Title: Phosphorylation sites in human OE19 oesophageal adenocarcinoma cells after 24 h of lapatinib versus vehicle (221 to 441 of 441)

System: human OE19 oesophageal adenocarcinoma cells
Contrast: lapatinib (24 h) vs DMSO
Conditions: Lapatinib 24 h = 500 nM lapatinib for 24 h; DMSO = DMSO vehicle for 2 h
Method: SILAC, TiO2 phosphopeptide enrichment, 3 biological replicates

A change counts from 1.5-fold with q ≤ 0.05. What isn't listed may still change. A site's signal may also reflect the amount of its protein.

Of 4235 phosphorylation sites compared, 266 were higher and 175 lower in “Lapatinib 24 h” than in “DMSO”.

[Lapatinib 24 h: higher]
NDRG1 S330 (Protein NDRG1) [Q92597] | 2-fold, 3/3 agree, q=0.03
DENND4C S1244 (DENN domain-containing protein 4C) [Q5VZ89] | 2-fold, 2/2 agree, q=0.04
CCSER1 T132 (Serine-rich coiled-coil domain-containing protein 1) [Q9C0I3] | 1.9-fold, 3/3 agree, q=0.02
RPS27A S65 (Ubiquitin-ribosomal protein eS31 fusion protein) [P62979] | 1.9-fold, 3/3 agree, q=0.02
OSBPL3 S251 (Oxysterol-binding protein-related protein 3) [Q9H4L5] | 1.9-fold, 3/3 agree, q=0.02
MKI67 T2085 (Proliferation marker protein Ki-67) [P46013] | 1.9-fold, 2/2 agree, q=0.04
NECAP2 S181 (Adaptin ear-binding coat-associated protein 2) [Q9NVZ3] | 1.9-fold, 3/3 agree, q=0.02
EBAG9 S36 (Receptor-binding cancer antigen expressed on SiSo cells) [O00559] | 1.9-fold, 3/3 agree, q=0.02
AHNAK S5780 (Neuroblast differentiation-associated protein AHNAK) [Q09666] | 1.9-fold, 3/3 agree, q=0.03
CDK13 T871 (Cyclin-dependent kinase 13) [Q14004] | 1.9-fold, 2/2 agree, q=0.04
SCEL T397 (Sciellin) [O95171] | 1.9-fold, 3/3 agree, q=0.02
DENND4C S1325 (DENN domain-containing protein 4C) [Q5VZ89] | 1.9-fold, 3/3 agree, q=0.02
ARHGAP32 S709 (Rho GTPase-activating protein 32) [A7KAX9] | 1.9-fold, 3/3 agree, q=0.02
SLC12A6 T1048 (Solute carrier family 12 member 6) [Q9UHW9] | 1.9-fold, 3/3 agree, q=0.03
PDS5B S1162 (Sister chromatid cohesion protein PDS5 homolog B) [Q9NTI5] | 1.9-fold, 3/3 agree, q=0.03
EPHB2 S776 (Ephrin type-B receptor 2) [P29323] | 1.9-fold, 3/3 agree, q=0.03
TPR S2155 (Nucleoprotein TPR) [P12270] | 1.9-fold, 3/3 agree, q=0.03
PARP4 S1713 (Protein mono-ADP-ribosyltransferase PARP4) [Q9UKK3] | 1.9-fold, 3/3 agree, q=0.02
IRF2BP2 S457 (Interferon regulatory factor 2-binding protein 2) [Q7Z5L9] | 1.9-fold, 3/3 agree, q=0.05
NHSL3 S858 (NHS-like protein 3) [Q9P206] | 1.9-fold, 3/3 agree, q=0.02
DDX54 S782 (ATP-dependent RNA helicase DDX54) [Q8TDD1] | 1.9-fold, 3/3 agree, q=0.02
MACC1 S112 and/or S116 (Metastasis-associated in colon cancer protein 1) [Q6ZN28] | 1.9-fold, 2/2 agree, q=0.04
SLC44A1 S644 (Choline transporter-like protein 1) [Q8WWI5] | 1.9-fold, 3/3 agree, q=0.02
PTMA T8 (Prothymosin alpha) [P06454] | 1.9-fold, 3/3 agree, q=0.03
AHNAK S5752 (Neuroblast differentiation-associated protein AHNAK) [Q09666] | 1.9-fold, 3/3 agree, q=0.03
MUC1 S1227 (Mucin-1) [P15941] | 1.9-fold, 3/3 agree, q=0.02
PRRC2A T1108 (Protein PRRC2A) [P48634] | 1.9-fold, 2/2 agree, q=0.05
DOCK7 S1438 (Dedicator of cytokinesis protein 7) [Q96N67] | 1.9-fold, 2/2 agree, q=0.05
SLC9A1 S785 (Sodium/hydrogen exchanger 1) [P19634] | 1.8-fold, 3/3 agree, q=0.02
FRK Y387 (Tyrosine-protein kinase FRK) [P42685] | 1.8-fold, 2/2 agree, q=0.05
PTK2 S840 (Focal adhesion kinase 1) [Q05397] | 1.8-fold, 3/3 agree, q=0.03
TJP3 S591 (Tight junction protein ZO-3) [O95049] | 1.8-fold, 3/3 agree, q=0.02
RETREG3 S320 (Reticulophagy regulator 3) [Q86VR2] | 1.8-fold, 3/3 agree, q=0.03
KMT2D S4738 (Histone-lysine N-methyltransferase 2D) [O14686] | 1.8-fold, 3/3 agree, q=0.03
FAM83E S324 (Protein FAM83E) [Q2M2I3] | 1.8-fold, 2/2 agree, q=0.05
GPRC5C T326 (G-protein coupled receptor family C group 5 member C) [Q9NQ84] | 1.8-fold, 3/3 agree, q=0.04
DOCK6 S872 (Dedicator of cytokinesis protein 6) [Q96HP0] | 1.8-fold, 2/2 agree, q=0.05
SDAD1 S585 (Protein SDA1 homolog) [Q9NVU7] | 1.8-fold, 3/3 agree, q=0.03
ARHGAP32 S587 (Rho GTPase-activating protein 32) [A7KAX9] | 1.8-fold, 3/3 agree, q=0.03
NHSL3 S669 and/or S673 (NHS-like protein 3) [Q9P206] | 1.8-fold, 3/3 agree, q=0.03
TTYH3 S437 (Protein tweety homolog) [Q9C0H2] | 1.8-fold, 3/3 agree, q=0.02
FAM83F S4 (Protein FAM83F) [Q8NEG4] | 1.8-fold, 3/3 agree, q=0.03
VSIG2 S312 (V-set and immunoglobulin domain-containing protein 2) [Q96IQ7] | 1.8-fold, 3/3 agree, q=0.04
LARP1 S774 (La-related protein 1) [Q6PKG0] | 1.8-fold, 3/3 agree, q=0.03
RAB11FIP1/RAB11FIP2 S156 (Rab11 family-interacting protein 1) [Q6WKZ4] | 1.8-fold, 3/3 agree, q=0.03
HNRNPU S59 (Heterogeneous nuclear ribonucleoprotein U) [Q00839] | 1.8-fold, 3/3 agree, q=0.04
CANX S564 (Calnexin) [P27824] | 1.8-fold, 3/3 agree, q=0.02
MKI67 S308 (Proliferation marker protein Ki-67) [P46013] | 1.8-fold, 3/3 agree, q=0.03
DNAJC2 S47 (DnaJ homolog subfamily C member 2) [Q99543] | 1.8-fold, 3/3 agree, q=0.03
PLEC S4396 (Plectin) [Q15149] | 1.8-fold, 3/3 agree, q=0.04
CDK13 T1246 (Cyclin-dependent kinase 13) [Q14004] | 1.8-fold, 3/3 agree, q=0.03
TCOF1 S1228 (Treacle protein) [Q13428] | 1.8-fold, 3/3 agree, q=0.04
DENND4C S741 (DENN domain-containing protein 4C) [Q5VZ89] | 1.8-fold, 3/3 agree, q=0.03
FIP1L1 S492 (Pre-mRNA 3'-end-processing factor FIP1) [Q6UN15] | 1.8-fold, 3/3 agree, q=0.04
CGN S338 (Cingulin) [Q9P2M7] | 1.8-fold, 3/3 agree, q=0.03
FIP1L1 S500 (Pre-mRNA 3'-end-processing factor FIP1) [Q6UN15] | 1.8-fold, 3/3 agree, q=0.04
PRKAB2 S108 (5'-AMP-activated protein kinase subunit beta-2) [O43741] | 1.8-fold, 3/3 agree, q=0.03
SSFA2 S270 (Sperm-specific antigen 2) [E9PHV5] | 1.8-fold, 3/3 agree, q=0.03
CCSER1 S448 (Serine-rich coiled-coil domain-containing protein 1) [Q9C0I3] | 1.8-fold, 3/3 agree, q=0.03
ERBB2 S1100 (Receptor tyrosine-protein kinase erbB-2) [P04626] | 1.8-fold, 3/3 agree, q=0.03
COBL S324 (Protein cordon-bleu) [O75128] | 1.7-fold, 3/3 agree, q=0.04
EIF4G1 S1209 (Eukaryotic translation initiation factor 4 gamma 1) [Q04637] | 1.7-fold, 3/3 agree, q=0.03
TAGLN2 S163 (Transgelin-2) [P37802] | 1.7-fold, 3/3 agree, q=0.03
KIAA0368 S833 (Proteasome-associated protein ECM29 homolog) [R4GMY1] | 1.7-fold, 3/3 agree, q=0.04
ZNF318 S173 (Zinc finger protein 318) [Q5VUA4] | 1.7-fold, 3/3 agree, q=0.03
MAST2 S74 (Microtubule-associated serine/threonine-protein kinase 2) [Q6P0Q8] | 1.7-fold, 3/3 agree, q=0.03
MYO18A S463 (Myosin XVIIIA) [A0A1B0GV45] | 1.7-fold, 3/3 agree, q=0.03
GRB7 S256 (Growth factor receptor-bound protein 7) [Q14451] | 1.7-fold, 3/3 agree, q=0.03
PRRC2C T2673 (Protein PRRC2C) [Q9Y520] | 1.7-fold, 3/3 agree, q=0.04
PRKCD S645 (Protein kinase C delta type) [Q05655] | 1.7-fold, 3/3 agree, q=0.03
MAST3 S134 (Microtubule-associated serine/threonine-protein kinase 3) [O60307] | 1.7-fold, 3/3 agree, q=0.03
ZNF740 S44 (Zinc finger protein 740) [Q8NDX6] | 1.7-fold, 3/3 agree, q=0.03
MAST3 S728 (Microtubule-associated serine/threonine-protein kinase 3) [O60307] | 1.7-fold, 3/3 agree, q=0.03
HYCC2 S430 (Hyccin 2) [Q8IXS8] | 1.7-fold, 3/3 agree, q=0.03
ITGB4 S1547 (Integrin beta-4) [P16144] | 1.7-fold, 3/3 agree, q=0.04
SSFA2 S668 (Sperm-specific antigen 2) [E9PHV5] | 1.7-fold, 3/3 agree, q=0.03
RAB11FIP1 S234 (Rab11 family-interacting protein 1) [Q6WKZ4] | 1.7-fold, 3/3 agree, q=0.03
SPTBN1 S2171 (Spectrin beta chain, non-erythrocytic 1) [A0A087WUZ3] | 1.7-fold, 3/3 agree, q=0.04
CDC5L S303 (Cell division cycle 5-like protein) [Q99459] | 1.7-fold, 3/3 agree, q=0.03
SPTBN1 S938 (Spectrin beta chain, non-erythrocytic 1) [Q01082] | 1.7-fold, 3/3 agree, q=0.03
CGN S140 (Cingulin) [Q9P2M7] | 1.7-fold, 3/3 agree, q=0.03
DENND4C S1184 (DENN domain-containing protein 4C) [Q5VZ89] | 1.7-fold, 3/3 agree, q=0.04
MEPCE T213 (7SK snRNA methylphosphate capping enzyme) [Q7L2J0] | 1.7-fold, 3/3 agree, q=0.03
MEPCE S216 (7SK snRNA methylphosphate capping enzyme) [Q7L2J0] | 1.7-fold, 3/3 agree, q=0.04
PGRMC2 T211 (Membrane-associated progesterone receptor component 2) [O15173] | 1.7-fold, 3/3 agree, q=0.03
GFPT1 S261 (Glutamine--fructose-6-phosphate aminotransferase [isomerizing] 1) [Q06210] | 1.7-fold, 3/3 agree, q=0.03
PJA1 T277 (E3 ubiquitin-protein ligase Praja-1) [Q8NG27] | 1.7-fold, 3/3 agree, q=0.03
ARHGAP32 S952 (Rho GTPase-activating protein 32) [A7KAX9] | 1.7-fold, 3/3 agree, q=0.03
INF2 T1179 (Inverted formin-2) [Q27J81] | 1.7-fold, 3/3 agree, q=0.03
MARK2 S486 (Serine/threonine-protein kinase MARK2) [Q7KZI7] | 1.7-fold, 3/3 agree, q=0.03
NHSL3 S342 (NHS-like protein 3) [Q9P206] | 1.7-fold, 3/3 agree, q=0.03
MTUS1 S443 (Microtubule-associated tumor suppressor 1) [Q9ULD2] | 1.7-fold, 3/3 agree, q=0.03
SLC3A2 S103 (Amino acid transporter heavy chain SLC3A2) [P08195] | 1.7-fold, 3/3 agree, q=0.05
FGD3 S128 (FYVE, RhoGEF and PH domain-containing protein 3) [Q5JSP0] | 1.7-fold, 3/3 agree, q=0.04
OARD1 S4 (O-acetyl-ADP-ribose deacetylase 1) [Q9Y530] | 1.7-fold, 3/3 agree, q=0.04
NDRG1 S333 (Protein NDRG1) [Q92597] | 1.7-fold, 3/3 agree, q=0.04
PTK2 Y576 (Focal adhesion kinase 1) [Q05397] | 1.7-fold, 3/3 agree, q=0.04
WASL Y256 (Actin nucleation-promoting factor WASL) [O00401] | 1.7-fold, 3/3 agree, q=0.03
PLEKHA7 S867 (Pleckstrin homology domain-containing family A member 7) [Q6IQ23] | 1.7-fold, 3/3 agree, q=0.04
ERBB2 S728 (Receptor tyrosine-protein kinase erbB-2) [P04626] | 1.7-fold, 3/3 agree, q=0.03
SYTL2 S344 (Synaptotagmin-like protein 2) [Q9HCH5] | 1.7-fold, 3/3 agree, q=0.03
HDGF S133 (Hepatoma-derived growth factor) [P51858] | 1.7-fold, 3/3 agree, q=0.03
TAOK3 S442 (Serine/threonine-protein kinase TAO3) [Q9H2K8] | 1.7-fold, 3/3 agree, q=0.05
PARVA S8 (Alpha-parvin) [Q9NVD7] | 1.7-fold, 3/3 agree, q=0.04
NOLC1 T607 and/or T610 (Nucleolar and coiled-body phosphoprotein 1) [Q14978] | 1.7-fold, 3/3 agree, q=0.03
CLIP2 S923 (CAP-Gly domain-containing linker protein 2) [Q9UDT6] | 1.7-fold, 3/3 agree, q=0.03
KDM1B S17 (Lysine-specific histone demethylase 1B) [Q8NB78] | 1.7-fold, 3/3 agree, q=0.03
PNKP S114 (Bifunctional polynucleotide phosphatase/kinase) [Q96T60] | 1.7-fold, 3/3 agree, q=0.03
NIBAN2 S624 (Protein Niban 2) [Q96TA1] | 1.6-fold, 3/3 agree, q=0.04
CTNND1 S268 (Catenin delta-1) [O60716] | 1.6-fold, 3/3 agree, q=0.03
MYH14 S1969 (Myosin-14) [Q7Z406] | 1.6-fold, 3/3 agree, q=0.04
CCAR1 T627 (Cell division cycle and apoptosis regulator protein 1) [Q8IX12] | 1.6-fold, 3/3 agree, q=0.04
ADD1 S465 (Alpha-adducin) [P35611] | 1.6-fold, 3/3 agree, q=0.04
PDS5B S1283 (Sister chromatid cohesion protein PDS5 homolog B) [Q9NTI5] | 1.6-fold, 3/3 agree, q=0.03
MYO18A S2043 (Unconventional myosin-XVIIIa) [Q92614] | 1.6-fold, 3/3 agree, q=0.03
PPP1R9A S840 (Neurabin-1) [Q9ULJ8] | 1.6-fold, 3/3 agree, q=0.04
IRS2 S731 (Insulin receptor substrate 2) [Q9Y4H2] | 1.6-fold, 3/3 agree, q=0.04
OSBPL8 S14 (Oxysterol-binding protein) [Q9BZF1] | 1.6-fold, 3/3 agree, q=0.04
PPFIA1 S666 (Liprin-alpha-1) [Q13136] | 1.6-fold, 3/3 agree, q=0.04
RANBP2 S1160 (E3 SUMO-protein ligase RanBP2) [P49792] | 1.6-fold, 3/3 agree, q=0.03
REPS1 S272 (RalBP1-associated Eps domain-containing protein 1) [Q96D71] | 1.6-fold, 3/3 agree, q=0.05
PLEC S1047 (Plectin) [Q15149] | 1.6-fold, 3/3 agree, q=0.03
PDS5B S1182 (Sister chromatid cohesion protein PDS5 homolog B) [Q9NTI5] | 1.6-fold, 3/3 agree, q=0.04
WAPL S221 (Wings apart-like protein homolog) [Q7Z5K2] | 1.6-fold, 3/3 agree, q=0.04
SCEL S289 (Sciellin) [O95171] | 1.6-fold, 3/3 agree, q=0.05
DSG2 T922 (Desmoglein-2) [Q14126] | 1.6-fold, 3/3 agree, q=0.04
JUP S182 (Junction plakoglobin) [P14923] | 1.6-fold, 3/3 agree, q=0.04
MRGBP S191 (MRG/MORF4L-binding protein) [Q9NV56] | 1.6-fold, 3/3 agree, q=0.04
ARHGEF16 S230 (Rho guanine nucleotide exchange factor 16) [Q5VV41] | 1.6-fold, 3/3 agree, q=0.04
PDCD4 S457 (Programmed cell death protein 4) [Q53EL6] | 1.6-fold, 3/3 agree, q=0.04
GMIP S19 (GEM-interacting protein) [Q9P107] | 1.6-fold, 3/3 agree, q=0.04
ANKRD12 S543 (Ankyrin repeat domain-containing protein 12) [Q6UB98] | 1.6-fold, 3/3 agree, q=0.04
ARFGEF2 S227 (Brefeldin A-inhibited guanine nucleotide-exchange protein 2) [Q9Y6D5] | 1.6-fold, 3/3 agree, q=0.04
MAP4K3 S329 (Mitogen-activated protein kinase kinase kinase kinase) [Q8IVH8] | 1.6-fold, 3/3 agree, q=0.05
GRB7 S42 (Growth factor receptor-bound protein 7) [Q14451] | 1.6-fold, 3/3 agree, q=0.04
FUNDC2 S151 (FUN14 domain-containing protein 2) [Q9BWH2] | 1.6-fold, 3/3 agree, q=0.04
CCNY S83 (Cyclin-Y) [Q8ND76] | 1.6-fold, 3/3 agree, q=0.05
BET1L S9 (BET1-like protein) [Q9NYM9] | 1.6-fold, 3/3 agree, q=0.04
CTNND1 S899 (Catenin delta-1) [O60716] | 1.6-fold, 3/3 agree, q=0.04
CDC5L T227 (Cell division cycle 5-like protein) [Q99459] | 1.6-fold, 3/3 agree, q=0.05
KIF1C S915 (Kinesin-like protein KIF1C) [O43896] | 1.6-fold, 3/3 agree, q=0.04
MLLT4 T1289 (Afadin) [A8MQ02] | 1.6-fold, 3/3 agree, q=0.04
LAMTOR1 S27 (Ragulator complex protein LAMTOR1) [Q6IAA8] | 1.6-fold, 3/3 agree, q=0.05
NMD3 S468 (60S ribosomal export protein NMD3) [Q96D46] | 1.6-fold, 3/3 agree, q=0.05
AP2A1 S655 (AP-2 complex subunit alpha-1) [O95782] | 1.6-fold, 3/3 agree, q=0.05
TJP3 S164 (Tight junction protein ZO-3) [O95049] | 1.6-fold, 3/3 agree, q=0.05
KIF13B S1410 (Kinesin-like protein KIF13B) [Q9NQT8] | 1.6-fold, 3/3 agree, q=0.05
CDH1 S793 (Cadherin-1) [P12830] | 1.6-fold, 3/3 agree, q=0.04
DYRK1A Y321 (Dual specificity tyrosine-phosphorylation-regulated kinase 1A) [Q13627] | 1.5-fold, 3/3 agree, q=0.05
CHAMP1 S443 (Chromosome alignment-maintaining phosphoprotein 1) [Q96JM3] | 1.5-fold, 3/3 agree, q=0.05
CTNNA1 S641 (Catenin alpha-1) [P35221] | 1.5-fold, 3/3 agree, q=0.05
HTATSF1 S529 (17S U2 SnRNP complex component HTATSF1) [O43719] | 1.5-fold, 3/3 agree, q=0.04
CGN S214 (Cingulin) [Q9P2M7] | 1.5-fold, 3/3 agree, q=0.04
KIF16B S582 (Kinesin-like protein KIF16B) [Q96L93] | 1.5-fold, 3/3 agree, q=0.05
GRB7 T23 (Growth factor receptor-bound protein 7) [Q14451] | 1.5-fold, 3/3 agree, q=0.05
EXOC1 S473 (Exocyst complex component 1) [Q9NV70] | 1.5-fold, 3/3 agree, q=0.04

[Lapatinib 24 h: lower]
MAP2K4 S90 (Dual specificity mitogen-activated protein kinase kinase 4) [P45985] | 2.3-fold, 3/3 agree, q=0.04
RAB3IP S288 (Rab-3A-interacting protein) [Q96QF0] | 2.3-fold, 3/3 agree, q=0.03
DAP S3 (Death-associated protein 1) [P51397] | 2.3-fold, 3/3 agree, q=0.05
RUNX1 S21 (Runt-related transcription factor 1) [Q01196] | 2.3-fold, 3/3 agree, q=0.04
NIBAN2 S692 (Protein Niban 2) [Q96TA1] | 2.2-fold, 3/3 agree, q=0.03
RAP1GAP S441 (Rap1 GTPase-activating protein 1) [P47736] | 2.2-fold, 3/3 agree, q=0.05
NEDD1 S397 (Protein NEDD1) [Q8NHV4] | 2.2-fold, 3/3 agree, q=0.04
GSDMC S3 (Gasdermin-C) [Q9BYG8] | 2.2-fold, 3/3 agree, q=0.04
S100A11 S5 (Protein S100-A11) [P31949] | 2.2-fold, 3/3 agree, q=0.04
SKA3 S155 (Spindle and kinetochore-associated protein 3) [Q8IX90] | 2.2-fold, 3/3 agree, q=0.04
PAK2 S64 (Serine/threonine-protein kinase PAK 2) [Q13177] | 2.2-fold, 3/3 agree, q=0.03
KIAA1671 S1488 (Uncharacterized protein KIAA1671) [Q9BY89] | 2.2-fold, 3/3 agree, q=0.03
NAB1 S403 (NGFI-A-binding protein 1) [Q13506] | 2.2-fold, 3/3 agree, q=0.04
PEBP1 S52 (Phosphatidylethanolamine-binding protein 1) [P30086] | 2.2-fold, 3/3 agree, q=0.03
EIF4H S21 (Eukaryotic translation initiation factor 4H) [Q15056] | 2.2-fold, 3/3 agree, q=0.05
RPS6KB1 S427 (Ribosomal protein S6 kinase beta-1) [P23443] | 2.2-fold, 3/3 agree, q=0.04
PPP1R13L S567 (RelA-associated inhibitor) [Q8WUF5] | 2.2-fold, 3/3 agree, q=0.03
UNG S23 (Uracil-DNA glycosylase) [P13051] | 2.2-fold, 3/3 agree, q=0.05
PCBP2 S272 (Poly(rC)-binding protein 2) [Q15366] | 2.2-fold, 3/3 agree, q=0.03
UBR5 S1549 (E3 ubiquitin-protein ligase UBR5) [O95071] | 2.2-fold, 3/3 agree, q=0.04
EPHA2 S901 (Ephrin type-A receptor 2) [P29317] | 2.2-fold, 3/3 agree, q=0.03
TRPM4 S1103 (Transient receptor potential cation channel subfamily M member 4) [Q8TD43] | 2.2-fold, 3/3 agree, q=0.04
ARHGAP1 S51 (Rho GTPase-activating protein 1) [Q07960] | 2.1-fold, 3/3 agree, q=0.04
E2F8 S71 (Transcription factor E2F8) [A0AVK6] | 2.1-fold, 3/3 agree, q=0.04
MOB1A S9 (MOB kinase activator 1A) [Q9H8S9] | 2.1-fold, 3/3 agree, q=0.04
PGM3 S64 (Phosphoacetylglucosamine mutase) [O95394] | 2.1-fold, 3/3 agree, q=0.04
EIF4B S445 (Eukaryotic translation initiation factor 4B) [P23588] | 2.1-fold, 3/3 agree, q=0.04
SQSTM1 S272 (Sequestosome-1) [Q13501] | 2.1-fold, 3/3 agree, q=0.04
CDK1 Y15 (Cyclin-dependent kinase 1) [P06493] | 2.1-fold, 3/3 agree, q=0.04
AMOT S714 (Angiomotin) [Q4VCS5] | 2.1-fold, 3/3 agree, q=0.03
RTKN S232 (Rhotekin) [Q9BST9] | 2.1-fold, 3/3 agree, q=0.03
RBMX S208 (RNA-binding motif protein, X chromosome) [P38159] | 2.1-fold, 3/3 agree, q=0.04
HDGFL2 S454 (Hepatoma-derived growth factor-related protein 2) [Q7Z4V5] | 2.1-fold, 3/3 agree, q=0.04
PSMF1 S153 (Proteasome inhibitor PI31 subunit) [Q92530] | 2.1-fold, 3/3 agree, q=0.04
SKA3 S152 (Spindle and kinetochore-associated protein 3) [Q8IX90] | 2.1-fold, 3/3 agree, q=0.04
LMNA S22 (Prelamin-A/C) [P02545] | 2.1-fold, 3/3 agree, q=0.03
MLF2 S238 (Myeloid leukemia factor 2) [Q15773] | 2.1-fold, 3/3 agree, q=0.03
DYNC1LI1 S207 (Cytoplasmic dynein 1 light intermediate chain 1) [Q9Y6G9] | 2.1-fold, 3/3 agree, q=0.04
FLNA S2152 (Filamin-A) [P21333] | 2.1-fold, 3/3 agree, q=0.04
RBMX S352 (RNA-binding motif protein, X chromosome) [P38159] | 2-fold, 3/3 agree, q=0.04
MYEF2 S17 (Myelin expression factor 2) [A0A087WWC8] | 2-fold, 3/3 agree, q=0.05
SLK S779 (STE20-like serine/threonine-protein kinase) [Q9H2G2] | 2-fold, 3/3 agree, q=0.04
TPI1 S21 (Triosephosphate isomerase) [P60174] | 2-fold, 3/3 agree, q=0.04
AKAP10 S187 (A-kinase anchor protein 10, mitochondrial) [O43572] | 2-fold, 3/3 agree, q=0.04
LMNB1/LMNB2 S391 (Lamin-B1) [P20700] | 2-fold, 3/3 agree, q=0.04
TMSB4X S2 (Thymosin beta-4) [P62328] | 2-fold, 3/3 agree, q=0.04
BCL2L13 S426 (Bcl-2-like protein 13) [Q9BXK5] | 2-fold, 3/3 agree, q=0.04
FAM83H S974 (Protein FAM83H) [Q6ZRV2] | 2-fold, 3/3 agree, q=0.04
NOSIP S107 (Nitric oxide synthase-interacting protein) [Q9Y314] | 2-fold, 3/3 agree, q=0.05
RUNX1 T14 (Runt-related transcription factor 1) [Q01196] | 2-fold, 3/3 agree, q=0.04
SLC20A2 S268 (Sodium-dependent phosphate transporter 2) [Q08357] | 2-fold, 3/3 agree, q=0.04
STMN1 S38 (Stathmin) [P16949] | 2-fold, 3/3 agree, q=0.05
LMNB2 T34 (Lamin-B2) [Q03252] | 2-fold, 3/3 agree, q=0.04
UBA1 S46 (Ubiquitin-like modifier-activating enzyme 1) [P22314] | 1.9-fold, 3/3 agree, q=0.05
UFD1 S299 (Ubiquitin recognition factor in ER-associated degradation protein 1) [Q92890] | 1.9-fold, 3/3 agree, q=0.05
LMO7 S246 (LIM domain only protein 7) [Q8WWI1] | 1.9-fold, 3/3 agree, q=0.05
TNKS1BP1 S691 (182 kDa tankyrase-1-binding protein) [Q9C0C2] | 1.9-fold, 3/3 agree, q=0.05
USP15 S229 (Ubiquitin carboxyl-terminal hydrolase 15) [Q9Y4E8] | 1.9-fold, 3/3 agree, q=0.04
ZYX S344 (Zyxin) [Q15942] | 1.9-fold, 3/3 agree, q=0.05
ATXN2L S449 (Ataxin-2-like protein) [Q8WWM7] | 1.9-fold, 3/3 agree, q=0.05
SNX30 S40 (Sorting nexin-30) [Q5VWJ9] | 1.9-fold, 3/3 agree, q=0.05
SHARPIN S165 (Sharpin) [Q9H0F6] | 1.9-fold, 3/3 agree, q=0.05
ZFP36L1 S54 (mRNA decay activator protein ZFP36L1) [Q07352] | 1.9-fold, 3/3 agree, q=0.05
LMNB1 T20 (Lamin-B1) [P20700] | 1.8-fold, 3/3 agree, q=0.05
UBAP2L S454 (Ubiquitin-associated protein 2-like) [Q14157] | 1.8-fold, 3/3 agree, q=0.05